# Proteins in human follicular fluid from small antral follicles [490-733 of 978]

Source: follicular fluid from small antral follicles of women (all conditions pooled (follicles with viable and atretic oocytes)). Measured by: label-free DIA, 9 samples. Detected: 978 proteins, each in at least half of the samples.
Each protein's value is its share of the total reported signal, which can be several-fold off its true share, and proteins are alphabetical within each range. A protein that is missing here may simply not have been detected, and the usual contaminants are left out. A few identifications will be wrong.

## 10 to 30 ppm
AHCY
AK1
ALDH9A1
APRT
ARPC3
CAPZA1
CDH11
CHL1
CSTB
DAG1
DDX39B
DHX9
DSTN
EEF1D
ESD
FABP3
FDPS
FRZB
HNRNPAB
HSPB1
ILF2
KRT18
MT2A/MT1G/MT1X
MYL12B/MYL12A
NANS
NBL1
PCBP2
PPA1
PPIB
PRKAR2B
PSMB6
RAB1A
RPL11
RPL14
RPL30
RPL7
RPS2
RPS3A
RPS4X
SEPTIN11
SFRP4
SPTBN1
SRPX
STIP1
TAGLN2
TFRC
THBS2
TXNL1
UBE2L3
XRCC5

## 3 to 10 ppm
ABHD14B
ACLY
ACP1
ACTR1A
ACTR2
ADAMTS13
AEBP1
AKR1A1
AKR1B1
ALAD
ALDH1A1
ANP32A
APEX1
ARPC2
ATP5F1A
ATP5F1B
B4GALT1
BSG
BST1
CALB2
CAMP
CAND1
CAPN2
CBR1
CCT2
CCT5
CCT7
CD163
CD93
CDC42
CDH13
CDH2
CNDP2
COL15A1
COL3A1
COL4A1
COMP
COPS3
COTL1
CSE1L
CSF1R
CSRP1
CTBS
CTSB
CYCS
DARS1
DCN
DDAH2
DDTL/DDT
DDX17
DSP
DYNC1H1
EEF1B2
EFEMP2
EIF3B
EPHX1
F5
FASN
FBN1
FCN2
FHL2
FSTL1
FUBP1
FUCA1
FUS
GANAB
GDI2
GLOD4
GNB2
GPC4
GRHPR
GSS
GSTA4
GSTM3
HDGF
HNRNPA3
HNRNPH1
HNRNPL
HNRNPR
HSPD1
ICOSLG
IGFBP6
ILF3
INHBC
IQGAP1
ISLR
ITGB1
ITLN1
KCTD12
KHSRP
KPNB1
LAMC1
LASP1
LGALS3
LMNA
LTF
MARCKS
MAT2A
MATN2
MINPP1
MTHFD1
MYL9
NACA
NCAM1
NONO
NPM1
NRP1
OTUB1
P4HB
PA2G4
PCNA
PDCD6
PDCD6IP
PDIA3
PGLS
PGM2
PHGDH
PIGR
PPP1CB
PPP2CB/PPP2CA
PRKCSH
PRKDC
PROCR
PSAP
PSMB3
PSMD14
PSME1
PTPRG
PTX3
PVR
QDPR
RAB5B
RAB7A
RAD23B
RCC2
REEP6
RNH1
ROBO4
RPL10A
RPL13
RPL15
RPL17
RPL18
RPL18A
RPL23
RPL27
RPL38
RPL4
RPL5
RPL7A
RPL8
RPL9
RPLP2
RPS11
RPS12
RPS15A
RPS18
RPS20
RPS28
RPS5
RPS6
RPS7
RPS8
S100A11
SAR1A
SELENBP1
SEMA7A
SEPTIN2
SEPTIN7
SERPINB6
SERPINH1
SH3BGRL
SH3BGRL3
SMS
SND1
SNRPB/SNRPN
SNRPD3
SPP1
SPP2
SRSF2
SRSF7
SUB1
SYNCRIP
TGFBR3
TIMP2
TLN1
TNC
UBE2I
UCHL1
UGP2
USO1
VWF
XPO1
XRCC6